Mus musculus Cnga1, Cyclic nucleotide-gated channel alpha-1 [P29974]

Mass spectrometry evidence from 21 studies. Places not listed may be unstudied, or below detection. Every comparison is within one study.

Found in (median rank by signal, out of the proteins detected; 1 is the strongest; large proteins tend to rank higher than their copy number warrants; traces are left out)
- neural retina: rank 510 of 6200 (2 studies, 410 to 610)
- retina: rank 480 of 3000 (16 studies, middle half 360 to 680)

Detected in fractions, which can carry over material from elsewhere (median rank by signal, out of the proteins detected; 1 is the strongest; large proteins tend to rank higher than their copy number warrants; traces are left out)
- retina photoreceptor segments, photoreceptor segments: rank 110 of 3000 (1 study)
- retina, membranes: rank 140 of 2600 (2 studies, 120 to 170)

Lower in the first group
- AdipoR1 knockout vs wild type — neural retina of mice — 4.8× (n=6)
- Rho P23H/WT retinitis pigmentosa model vs wild type — retinas of adult C57BL/6J mice — 1.8× (n=8)
- rd10 retinal degeneration vs wild type, both dark-reared — retina of dark-reared C57BL/6J mice at about postnatal day 37 — 3.6× (n=4)
- rd10 retinal degeneration vs wild type — retinas of young adult C57BL/6J mice raised in the dark until P28 then in cyclic light — quantified only in wild-type (n=6)
- Oat knockout vs heterozygous — retina of Oat mutant mouse line — 2.3× (n=4)

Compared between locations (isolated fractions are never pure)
- outer nuclear layer vs photoreceptor segments, in control mice — Mus musculus — 47× lower (n=6)